Title: Taurohyocholic acid

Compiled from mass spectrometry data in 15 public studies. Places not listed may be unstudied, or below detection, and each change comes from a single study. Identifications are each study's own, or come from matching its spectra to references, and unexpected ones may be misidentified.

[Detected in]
• feces (Mus musculus) | 4 studies
• blood serum (Homo sapiens) | 2 studies
• feces (Homo sapiens) | 2 studies
• liver (Mus musculus) | 2 studies
• blood plasma (Homo sapiens) | 1 study
• blood serum (Homo sapiens with Plasmodium falciparum) | 1 study
• kidney (Mus musculus) | 1 study
• small intestine (Mus musculus) | 1 study
• fetal intestine (Mus musculus) | 1 study
• cecal contents (Mus musculus) | 1 study
• lung (Mus musculus) | 1 study
• epididymal adipose tissue (Mus musculus) | 1 study
• blood plasma (Rattus norvegicus) | 1 study
• lung (Rattus norvegicus) | 1 study
• liver (Rattus norvegicus) | 1 study
• brown adipose tissue (Rattus norvegicus) | 1 study
• white adipose tissue (Rattus norvegicus) | 1 study
• kidney (Rattus norvegicus) | 1 study
• heart (Rattus norvegicus) | 1 study